# Danio rerio ptprsa protein-tyrosine-phosphatase [F1QJW2]

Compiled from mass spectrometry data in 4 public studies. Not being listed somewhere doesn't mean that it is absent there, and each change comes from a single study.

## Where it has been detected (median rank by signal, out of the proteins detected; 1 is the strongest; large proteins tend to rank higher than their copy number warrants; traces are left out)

  larval trunk — #1500 of 5700 (1 study)
  larva — #1800 of 6000 (1 study)
  embryo — #3900 of 7700 (1 study)

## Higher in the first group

  zebrafish PAC2 embryonic cell line cultured cells; day 28 (late stationary phase) vs day 4 (early exponential phase): 1.9-fold (n=3)